## MRPL2 (Large ribosomal subunit protein uL2m) in Bos taurus [Q2TA12]

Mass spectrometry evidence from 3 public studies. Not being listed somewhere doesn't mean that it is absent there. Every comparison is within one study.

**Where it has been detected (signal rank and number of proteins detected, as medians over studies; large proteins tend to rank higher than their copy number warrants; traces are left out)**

- myoblasts | #2100 of 4800 (1 study)
- kidney | #2800 of 5200 (1 study)

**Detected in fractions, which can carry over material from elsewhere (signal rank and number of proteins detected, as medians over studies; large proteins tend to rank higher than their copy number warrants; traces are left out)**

- heart, mitochondria | #900 of 3500 (1 study)